== Extracellular vesicles from human MOLM-14 AML cells treated with low-dose crenolanib plus HPI-1 versus DMSO (rows 1–297 of 893) ==

MOLM-14 acute myeloid leukaemia cells were treated for 48 h with 10 nM crenolanib, which inhibits the FLT3 kinase, together with 50 nM HPI-1, which is described as an inhibitor of the Hedgehog-pathway transcription factors GLI1 and GLI2, although neither GLI1 nor GLI2 was detected in the cellular proteome of these cells. Control cells received DMSO. Vesicles released into EV-depleted medium were purified by tangential flow filtration and size-exclusion chromatography.

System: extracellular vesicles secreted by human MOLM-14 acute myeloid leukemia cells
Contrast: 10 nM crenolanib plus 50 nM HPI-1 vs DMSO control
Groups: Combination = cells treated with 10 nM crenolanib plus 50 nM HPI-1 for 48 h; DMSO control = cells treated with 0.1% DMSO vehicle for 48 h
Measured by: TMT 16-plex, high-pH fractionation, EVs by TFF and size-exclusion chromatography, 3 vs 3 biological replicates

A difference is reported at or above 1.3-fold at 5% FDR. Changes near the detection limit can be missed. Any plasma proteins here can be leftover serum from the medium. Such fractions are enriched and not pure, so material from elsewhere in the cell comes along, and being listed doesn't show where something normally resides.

Of 2826 proteins compared, 315 were higher and 578 lower in “Combination” than in “DMSO control”.

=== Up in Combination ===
TRA2B [P62995] — 2.1-fold, 3/3 agree, q=0.0001
SRSF7 [Q16629] — 2.1-fold, 3/3 agree, q=4e-05
OPA1 [O60313] — 2.1-fold, 3/3 agree, q=7e-05
DCPS [Q96C86] — 2.1-fold, 3/3 agree, q=8e-05
PNN [Q9H307] — 2-fold, 3/3 agree, q=0.001
LMNB2 [Q03252] — 2-fold, 3/3 agree, q=0.0007
NDRG2 [Q9UN36] — 2-fold, 3/3 agree, q=0.0001
LILRB3/LILRA6 [O75022] — 2-fold, 3/3 agree, q=0.0003
VAT1L [Q9HCJ6] — 1.9-fold, 3/3 agree, q=7e-05
SRSF1 [Q07955] — 1.9-fold, 3/3 agree, q=0.0001
RABL6 [Q3YEC7] — 1.9-fold, 3/3 agree, q=0.0001
APIP [Q96GX9] — 1.9-fold, 3/3 agree, q=0.0008
RRAGA [Q7L523] — 1.8-fold, 3/3 agree, q=0.0003
GAS7 [O60861] — 1.8-fold, 3/3 agree, q=0.01
CNR2 [P34972] — 1.8-fold, 3/3 agree, q=0.0008
VAT1 [Q99536] — 1.8-fold, 3/3 agree, q=6e-05
CPSF7 [Q8N684] — 1.8-fold, 3/3 agree, q=0.0007
NDRG3 [Q9UGV2] — 1.7-fold, 3/3 agree, q=9e-05
EXOSC2 [Q13868] — 1.7-fold, 3/3 agree, q=0.0009
CXCR4 [P61073] — 1.7-fold, 3/3 agree, q=0.0007
RMDN1 [Q96DB5] — 1.7-fold, 3/3 agree, q=0.0001
GSDME [O60443] — 1.7-fold, 3/3 agree, q=0.0002
SEPHS1 [P49903] — 1.7-fold, 3/3 agree, q=0.0009
PRDX2 [P32119] — 1.7-fold, 3/3 agree, q=0.0002
GSDMA [Q96QA5] — 1.7-fold, 3/3 agree, q=0.004
NAE1 [Q13564] — 1.7-fold, 3/3 agree, q=0.0007
RAB3D [O95716] — 1.7-fold, 3/3 agree, q=0.0002
RTN2 [O75298] — 1.7-fold, 3/3 agree, q=0.002
NCBP2 [P52298] — 1.7-fold, 3/3 agree, q=0.0008
HMBS [P08397] — 1.7-fold, 3/3 agree, q=0.002
SERPINB6 [P35237] — 1.7-fold, 3/3 agree, q=0.0003
RRAGC/RRAGD [Q9HB90] — 1.7-fold, 3/3 agree, q=0.0003
LMNA [P02545] — 1.6-fold, 3/3 agree, q=0.0007
DMAP1 [Q9NPF5] — 1.6-fold, 3/3 agree, q=0.02
BCLAF1 [Q9NYF8] — 1.6-fold, 3/3 agree, q=0.001
KBTBD11 [O94819] — 1.6-fold, 3/3 agree, q=0.006
TMEM94 [Q12767] — 1.6-fold, 3/3 agree, q=0.001
ASS1 [P00966] — 1.6-fold, 3/3 agree, q=0.001
PTGES2 [Q9H7Z7] — 1.6-fold, 3/3 agree, q=0.0003
PSMB9 [P28065] — 1.6-fold, 3/3 agree, q=0.004
RAB37 [Q96AX2] — 1.6-fold, 3/3 agree, q=0.006
LNPEP [Q9UIQ6] — 1.6-fold, 3/3 agree, q=0.0003
F13A1 [P00488] — 1.6-fold, 3/3 agree, q=0.0008
PPL [O60437] — 1.6-fold, 3/3 agree, q=0.008
ECHDC1 [Q9NTX5] — 1.6-fold, 3/3 agree, q=0.0005
PSME1 [Q06323] — 1.6-fold, 3/3 agree, q=0.0002
PITHD1 [Q9GZP4] — 1.6-fold, 3/3 agree, q=0.0005
SAE1 [Q9UBE0] — 1.6-fold, 3/3 agree, q=0.0001
UBLCP1 [Q8WVY7] — 1.6-fold, 3/3 agree, q=0.001
DDX46 [Q7L014] — 1.6-fold, 3/3 agree, q=0.0004
TCEA1 [P23193] — 1.6-fold, 3/3 agree, q=0.01
RPA2 [P15927] — 1.6-fold, 3/3 agree, q=0.0006
ILF2 [Q12905] — 1.6-fold, 3/3 agree, q=0.0003
UGP2 [Q16851] — 1.6-fold, 3/3 agree, q=0.0003
ARL6IP5 [O75915] — 1.6-fold, 3/3 agree, q=0.0007
FBXL20 [Q96IG2] — 1.6-fold, 3/3 agree, q=0.02
RCOR1 [Q9UKL0] — 1.6-fold, 3/3 agree, q=0.01
DERA [Q9Y315] — 1.6-fold, 3/3 agree, q=0.0003
WDR82 [Q6UXN9] — 1.6-fold, 3/3 agree, q=0.002
UBA3 [Q8TBC4] — 1.6-fold, 3/3 agree, q=0.002
CPSF6 [Q16630] — 1.5-fold, 3/3 agree, q=0.002
PSME3 [P61289] — 1.5-fold, 3/3 agree, q=0.0008
SFPQ [P23246] — 1.5-fold, 3/3 agree, q=0.0009
CAMK2D [Q13557] — 1.5-fold, 3/3 agree, q=0.0003
PSPC1 [Q8WXF1] — 1.5-fold, 3/3 agree, q=0.0007
PLEKHO2 [Q8TD55] — 1.5-fold, 3/3 agree, q=0.02
PPM1G [O15355] — 1.5-fold, 3/3 agree, q=0.002
PSMB7 [Q99436] — 1.5-fold, 3/3 agree, q=0.0002
API5 [Q9BZZ5] — 1.5-fold, 3/3 agree, q=0.0002
TSN [Q15631] — 1.5-fold, 3/3 agree, q=0.005
RAB27A [P51159] — 1.5-fold, 3/3 agree, q=0.001
HIKESHI [Q53FT3] — 1.5-fold, 3/3 agree, q=0.02
CUL4B [Q13620] — 1.5-fold, 3/3 agree, q=0.0003
PYGL [P06737] — 1.5-fold, 3/3 agree, q=0.0004
PFDN4 [Q9NQP4] — 1.5-fold, 3/3 agree, q=0.02
SERPINB1 [P30740] — 1.5-fold, 3/3 agree, q=0.0004
SAR1A [Q9NR31] — 1.5-fold, 3/3 agree, q=0.0003
REEP6 [Q96HR9] — 1.5-fold, 3/3 agree, q=0.009
MAN2C1 [Q9NTJ4] — 1.5-fold, 3/3 agree, q=0.0006
AGL [P35573] — 1.5-fold, 3/3 agree, q=0.003
MNDA [P41218] — 1.5-fold, 3/3 agree, q=0.007
CTPS2 [Q9NRF8] — 1.5-fold, 3/3 agree, q=0.02
CPSF2 [Q9P2I0] — 1.5-fold, 3/3 agree, q=0.001
SAR1B [Q9Y6B6] — 1.5-fold, 3/3 agree, q=0.002
SRSF3 [P84103] — 1.5-fold, 3/3 agree, q=0.001
SF3A3 [Q12874] — 1.5-fold, 3/3 agree, q=0.001
PSMA2 [P25787] — 1.5-fold, 3/3 agree, q=0.0003
ATP8B4 [Q8TF62] — 1.5-fold, 3/3 agree, q=0.0006
ANTXR2 [P58335] — 1.5-fold, 3/3 agree, q=0.0003
FNBP1 [Q96RU3] — 1.5-fold, 3/3 agree, q=0.001
LUC7L2 [Q9Y383] — 1.5-fold, 3/3 agree, q=0.0003
PYGB [P11216] — 1.5-fold, 3/3 agree, q=0.0003
TMED8 [Q6PL24] — 1.5-fold, 3/3 agree, q=0.0009
HCFC1 [P51610] — 1.5-fold, 3/3 agree, q=0.0006
RAB7B [Q96AH8] — 1.5-fold, 3/3 agree, q=0.0007
SRSF10 [O75494] — 1.5-fold, 3/3 agree, q=0.0006
ISOC1 [Q96CN7] — 1.5-fold, 3/3 agree, q=0.004
HNRNPD [Q14103] — 1.5-fold, 3/3 agree, q=0.0002
VAPA [Q9P0L0] — 1.5-fold, 3/3 agree, q=0.0005
CALHM2 [Q9HA72] — 1.5-fold, 3/3 agree, q=0.0006
POF1B [Q8WVV4] — 1.5-fold, 3/3 agree, q=0.008
RPP30 [P78346] — 1.5-fold, 3/3 agree, q=0.006
DOCK11 [Q5JSL3] — 1.5-fold, 3/3 agree, q=0.0004
NUMA1 [Q14980] — 1.5-fold, 3/3 agree, q=0.003
SRRM2 [Q9UQ35] — 1.5-fold, 3/3 agree, q=0.003
CSTF1 [Q05048] — 1.5-fold, 3/3 agree, q=0.005
UBA2 [Q9UBT2] — 1.5-fold, 3/3 agree, q=0.0003
WDR20 [Q8TBZ3] — 1.5-fold, 3/3 agree, q=0.01
PPP4R3A [Q6IN85] — 1.5-fold, 3/3 agree, q=0.007
PPAT [Q06203] — 1.5-fold, 3/3 agree, q=0.001
MAGOHB/MAGOH [Q96A72] — 1.5-fold, 3/3 agree, q=0.002
DNPH1 [O43598] — 1.5-fold, 3/3 agree, q=0.003
LANCL2 [Q9NS86] — 1.5-fold, 3/3 agree, q=0.001
RPRD1B [Q9NQG5] — 1.5-fold, 3/3 agree, q=0.01
RAB31 [Q13636] — 1.4-fold, 3/3 agree, q=0.0005
HEBP1 [Q9NRV9] — 1.4-fold, 3/3 agree, q=0.0003
SAP18 [O00422] — 1.4-fold, 3/3 agree, q=0.003
HTATIP2 [Q9BUP3] — 1.4-fold, 3/3 agree, q=0.0008
APOBR [Q0VD83] — 1.4-fold, 3/3 agree, q=0.002
UBA1 [P22314] — 1.4-fold, 3/3 agree, q=0.0003
NIT1 [Q86X76] — 1.4-fold, 3/3 agree, q=0.03
PSMB4 [P28070] — 1.4-fold, 3/3 agree, q=0.0004
KDM1A [O60341] — 1.4-fold, 3/3 agree, q=0.001
PTPA [Q15257] — 1.4-fold, 3/3 agree, q=0.01
AIF1 [P55008] — 1.4-fold, 3/3 agree, q=0.001
TPP2 [P29144] — 1.4-fold, 3/3 agree, q=0.005
ILF3 [Q12906] — 1.4-fold, 3/3 agree, q=0.0005
PRMT1 [Q99873] — 1.4-fold, 3/3 agree, q=0.0003
OPLAH [O14841] — 1.4-fold, 3/3 agree, q=0.003
SF3A2 [Q15428] — 1.4-fold, 3/3 agree, q=0.008
PRP4K [Q13523] — 1.4-fold, 3/3 agree, q=0.007
EXOSC9 [Q06265] — 1.4-fold, 3/3 agree, q=0.002
PRMT5 [O14744] — 1.4-fold, 3/3 agree, q=0.0004
TAGLN [Q01995] — 1.4-fold, 3/3 agree, q=0.04
CORO1A [P31146] — 1.4-fold, 3/3 agree, q=0.006
ANP32A [P39687] — 1.4-fold, 3/3 agree, q=0.008
NUDT21 [O43809] — 1.4-fold, 3/3 agree, q=0.0004
TALDO1 [P37837] — 1.4-fold, 3/3 agree, q=0.001
ASH2L [Q9UBL3] — 1.4-fold, 3/3 agree, q=0.004
DDX42 [Q86XP3] — 1.4-fold, 3/3 agree, q=0.001
PDCD4 [Q53EL6] — 1.4-fold, 3/3 agree, q=0.02
GCLC [P48506] — 1.4-fold, 3/3 agree, q=0.001
GMDS [O60547] — 1.4-fold, 3/3 agree, q=0.005
PPM1B [O75688] — 1.4-fold, 3/3 agree, q=0.002
COPS3 [Q9UNS2] — 1.4-fold, 3/3 agree, q=0.0009
DEPDC5 [O75140] — 1.4-fold, 3/3 agree, q=0.05
TMT1A [Q9H8H3] — 1.4-fold, 3/3 agree, q=0.04
PSMA3 [P25788] — 1.4-fold, 3/3 agree, q=0.0009

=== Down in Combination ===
SRGN [P10124] — 5-fold, 3/3 agree, q=0.0007
COL23A1/COL25A1 [Q86Y22] — 4.9-fold, 3/3 agree, q=4e-05
RPS26/RPS26P11 [P62854] — 4.1-fold, 3/3 agree, q=4e-05
RPL27A [P46776] — 3.5-fold, 3/3 agree, q=8e-05
PRG2 [P13727] — 3.5-fold, 3/3 agree, q=4e-05
RPL10/RPL10L [P27635] — 3.5-fold, 3/3 agree, q=5e-05
RPL18A [Q02543] — 3.4-fold, 3/3 agree, q=5e-05
RPL14 [P50914] — 3.3-fold, 3/3 agree, q=5e-05
PLCD1 [P51178] — 3.3-fold, 3/3 agree, q=5e-05
RPS8 [P62241] — 3.3-fold, 3/3 agree, q=8e-05
RRM2 [P31350] — 3.2-fold, 3/3 agree, q=4e-05
ADIPOR1 [Q96A54] — 3.1-fold, 3/3 agree, q=6e-05
CHST11 [Q9NPF2] — 3.1-fold, 3/3 agree, q=0.0001
SLC7A2 [P52569] — 3.1-fold, 3/3 agree, q=7e-05
GAB1 [Q13480] — 3.1-fold, 3/3 agree, q=5e-05
DDX3Y [O15523] — 3.1-fold, 3/3 agree, q=0.0002
EPX [P11678] — 3.1-fold, 3/3 agree, q=6e-05
RPL3 [P39023] — 3.1-fold, 3/3 agree, q=5e-05
UBAP2L [Q14157] — 3.1-fold, 3/3 agree, q=0.0002
AGRN [O00468] — 3.1-fold, 3/3 agree, q=6e-05
RPL4 [P36578] — 3-fold, 3/3 agree, q=0.0002
RPS9 [P46781] — 3-fold, 3/3 agree, q=7e-05
SLC38A2 [Q96QD8] — 2.9-fold, 3/3 agree, q=4e-05
CLSTN2 [Q9H4D0] — 2.9-fold, 3/3 agree, q=5e-05
ELANE [P08246] — 2.9-fold, 3/3 agree, q=4e-05
OXSR1 [O95747] — 2.8-fold, 3/3 agree, q=0.0002
RPL21 [P46778] — 2.8-fold, 3/3 agree, q=0.0002
RPL24 [P83731] — 2.8-fold, 3/3 agree, q=0.0001
SHC1 [P29353] — 2.8-fold, 3/3 agree, q=5e-05
TK1 [P04183] — 2.8-fold, 3/3 agree, q=4e-05
RPL17 [P18621] — 2.8-fold, 3/3 agree, q=0.0001
EVA1B [Q9NVM1] — 2.7-fold, 3/3 agree, q=0.0008
CDC123 [O75794] — 2.7-fold, 3/3 agree, q=0.0004
GRAP [Q13588] — 2.7-fold, 3/3 agree, q=0.0001
RPL28 [P46779] — 2.7-fold, 3/3 agree, q=0.0001
PRTN3 [P24158] — 2.7-fold, 3/3 agree, q=0.0003
RPL18 [Q07020] — 2.6-fold, 3/3 agree, q=8e-05
RPL15 [P61313] — 2.6-fold, 3/3 agree, q=8e-05
RPS2 [P15880] — 2.6-fold, 3/3 agree, q=8e-05
RPL32 [P62910] — 2.6-fold, 3/3 agree, q=7e-05
RPL13 [P26373] — 2.6-fold, 3/3 agree, q=0.0004
RPL7 [P18124] — 2.6-fold, 3/3 agree, q=0.0001
SLA [Q13239] — 2.6-fold, 3/3 agree, q=6e-05
MLC1 [Q15049] — 2.6-fold, 3/3 agree, q=8e-05
TSPAN4 [O14817] — 2.5-fold, 3/3 agree, q=0.0002
STX3 [Q13277] — 2.5-fold, 3/3 agree, q=0.0001
SH3KBP1 [Q96B97] — 2.5-fold, 3/3 agree, q=5e-05
SLC1A3 [P43003] — 2.5-fold, 3/3 agree, q=0.006
RPL36A [P83881] — 2.5-fold, 3/3 agree, q=0.0002
SOS1 [Q07889] — 2.5-fold, 3/3 agree, q=7e-05
IDI1 [Q13907] — 2.5-fold, 3/3 agree, q=8e-05
RPS27A/UBC/UBB/… [P62979] — 2.5-fold, 3/3 agree, q=4e-05
SLC6A6 [P31641] — 2.4-fold, 3/3 agree, q=4e-05
RACGAP1 [Q9H0H5] — 2.4-fold, 3/3 agree, q=5e-05
VCAN [P13611] — 2.4-fold, 3/3 agree, q=0.006
UBASH3B [Q8TF42] — 2.4-fold, 3/3 agree, q=8e-05
EVI2B [P34910] — 2.4-fold, 3/3 agree, q=7e-05
RPL13A [P40429] — 2.4-fold, 3/3 agree, q=8e-05
CIT [O14578] — 2.4-fold, 3/3 agree, q=4e-05
RPL36 [Q9Y3U8] — 2.4-fold, 3/3 agree, q=0.0002
KIF23 [Q02241] — 2.4-fold, 3/3 agree, q=4e-05
SLC20A1 [Q8WUM9] — 2.3-fold, 3/3 agree, q=0.0001
GRB2 [P62993] — 2.3-fold, 3/3 agree, q=8e-05
INPP5D [Q92835] — 2.3-fold, 3/3 agree, q=8e-05
MPO [P05164] — 2.3-fold, 3/3 agree, q=0.004
SCARB1 [Q8WTV0] — 2.3-fold, 3/3 agree, q=4e-05
SDC4 [P31431] — 2.3-fold, 3/3 agree, q=0.0003
SDC2 [P34741] — 2.3-fold, 3/3 agree, q=0.0001
CLSTN1 [O94985] — 2.3-fold, 3/3 agree, q=8e-05
RPL34 [P49207] — 2.3-fold, 3/3 agree, q=0.0003
CCDC50 [Q8IVM0] — 2.3-fold, 3/3 agree, q=0.0005
CBL [P22681] — 2.3-fold, 3/3 agree, q=8e-05
CLIC1 [O00299] — 2.3-fold, 3/3 agree, q=0.0005
SORT1 [Q99523] — 2.3-fold, 3/3 agree, q=0.0007
SCUBE1 [Q8IWY4] — 2.2-fold, 3/3 agree, q=0.0003
PTPN11 [Q06124] — 2.2-fold, 3/3 agree, q=0.0001
RPS6 [P62753] — 2.2-fold, 3/3 agree, q=0.0002
TJP2 [Q9UDY2] — 2.2-fold, 3/3 agree, q=5e-05
TYMS [P04818] — 2.2-fold, 3/3 agree, q=0.0002
PRC1 [O43663] — 2.2-fold, 3/3 agree, q=5e-05
RPS11 [P62280] — 2.2-fold, 3/3 agree, q=0.0005
KIF14 [Q15058] — 2.2-fold, 3/3 agree, q=4e-05
SLC2A3/SLC2A14 [P11169] — 2.2-fold, 3/3 agree, q=7e-05
BST2 [Q10589] — 2.2-fold, 3/3 agree, q=7e-05
CSNK2B [P67870] — 2.2-fold, 3/3 agree, q=0.0003
CD63 [P08962] — 2.2-fold, 3/3 agree, q=8e-05
TYRO3 [Q06418] — 2.2-fold, 3/3 agree, q=0.0008
ATP5PB [P24539] — 2.2-fold, 3/3 agree, q=0.007
ABCF2 [Q9UG63] — 2.1-fold, 3/3 agree, q=0.0002
SOS2 [Q07890] — 2.1-fold, 3/3 agree, q=0.0002
RPS23 [P62266] — 2.1-fold, 3/3 agree, q=0.0006
SPN [P16150] — 2.1-fold, 3/3 agree, q=8e-05
GAB2 [Q9UQC2] — 2.1-fold, 3/3 agree, q=0.0003
CLIC4 [Q9Y696] — 2.1-fold, 3/3 agree, q=8e-05
KIF2A [O00139] — 2.1-fold, 3/3 agree, q=4e-05
MFGE8 [Q08431] — 2.1-fold, 3/3 agree, q=8e-05
PIK3R1 [P27986] — 2.1-fold, 3/3 agree, q=0.0001
EDC4 [Q6P2E9] — 2.1-fold, 3/3 agree, q=0.0003
SIPA1 [Q96FS4] — 2.1-fold, 3/3 agree, q=0.0001
TFRC [P02786] — 2.1-fold, 3/3 agree, q=4e-05
DIAPH3 [Q9NSV4] — 2.1-fold, 3/3 agree, q=0.0002
M6PR [P20645] — 2.1-fold, 3/3 agree, q=0.0009
CD93 [Q9NPY3] — 2.1-fold, 3/3 agree, q=0.004
PLAUR [Q03405] — 2.1-fold, 3/3 agree, q=0.0003
ST14 [Q9Y5Y6] — 2.1-fold, 3/3 agree, q=0.0002
CALM3/CALM2/CALM1 [P0DP25] — 2.1-fold, 3/3 agree, q=0.004
HMGCS1 [Q01581] — 2.1-fold, 3/3 agree, q=5e-05
RPL7A [P62424] — 2.1-fold, 3/3 agree, q=0.0001
SPART [Q8N0X7] — 2.1-fold, 3/3 agree, q=0.001
PLK1 [P53350] — 2-fold, 3/3 agree, q=5e-05
MSN [P26038] — 2-fold, 3/3 agree, q=6e-05
RPL6 [Q02878] — 2-fold, 3/3 agree, q=0.0001
PIK3R2 [O00459] — 2-fold, 3/3 agree, q=0.0002
AURKB [Q96GD4] — 2-fold, 3/3 agree, q=5e-05
KIF20B [Q96Q89] — 2-fold, 3/3 agree, q=6e-05
NHERF1 [O14745] — 2-fold, 3/3 agree, q=5e-05
NCAPD2 [Q15021] — 2-fold, 3/3 agree, q=7e-05
TTC7A [Q9ULT0] — 2-fold, 3/3 agree, q=0.0004
DCUN1D3 [Q8IWE4] — 2-fold, 3/3 agree, q=0.0001
IQGAP3 [Q86VI3] — 2-fold, 3/3 agree, q=4e-05
FXR1 [P51114] — 2-fold, 3/3 agree, q=8e-05
EMILIN2 [Q9BXX0] — 2-fold, 3/3 agree, q=0.01
IGSF10 [Q6WRI0] — 2-fold, 3/3 agree, q=0.0004
ANKLE1 [Q8NAG6] — 2-fold, 3/3 agree, q=0.0001
KIF4A [O95239] — 2-fold, 3/3 agree, q=5e-05
PYCARD [Q9ULZ3] — 2-fold, 3/3 agree, q=0.0003
CYLD [Q9NQC7] — 2-fold, 3/3 agree, q=5e-05
ARHGEF39 [Q8N4T4] — 2-fold, 3/3 agree, q=4e-05
SLC1A5 [Q15758] — 2-fold, 3/3 agree, q=8e-05
RASSF2 [P50749] — 2-fold, 3/3 agree, q=0.0003
RPS3A [P61247] — 2-fold, 3/3 agree, q=0.0001
SERINC5 [Q86VE9] — 2-fold, 3/3 agree, q=0.002
CD151 [P48509] — 2-fold, 3/3 agree, q=0.01
KIF11 [P52732] — 2-fold, 3/3 agree, q=8e-05
CD2AP [Q9Y5K6] — 2-fold, 3/3 agree, q=0.0002
SLC38A5 [Q8WUX1] — 2-fold, 3/3 agree, q=0.0001
SPATA2 [Q9UM82] — 2-fold, 3/3 agree, q=0.0002
CCNYL1 [Q8N7R7] — 2-fold, 3/3 agree, q=0.0002
RPS4Y1 [P22090] — 2-fold, 3/3 agree, q=7e-05
VPS28 [Q9UK41] — 2-fold, 3/3 agree, q=0.002
INPPL1 [O15357] — 2-fold, 3/3 agree, q=0.0003
AZU1 [P20160] — 2-fold, 3/3 agree, q=0.0002
YES1 [P07947] — 2-fold, 3/3 agree, q=5e-05
KIF2C [Q99661] — 2-fold, 3/3 agree, q=0.0001
DTNA [Q9Y4J8] — 2-fold, 3/3 agree, q=0.03
SHCBP1 [Q8NEM2] — 2-fold, 3/3 agree, q=6e-05
SLC29A1 [Q99808] — 1.9-fold, 3/3 agree, q=0.0002
FDFT1 [P37268] — 1.9-fold, 3/3 agree, q=0.0002
PCM1 [Q15154] — 1.9-fold, 3/3 agree, q=0.02

The pattern closely mirrors that of 100 nM crenolanib alone, while high-dose HPI-1 alone reproduces less than half of it. Many ribosomal proteins (RPS26, RPL27A, RPL10, RPL3, RPL4, RPS9) and the adaptors GAB1 and SHC1 are lower in vesicles from treated cells. Splicing and RNA-processing factors such as SRSF1, SRSF7, TRA2B and PNN are higher.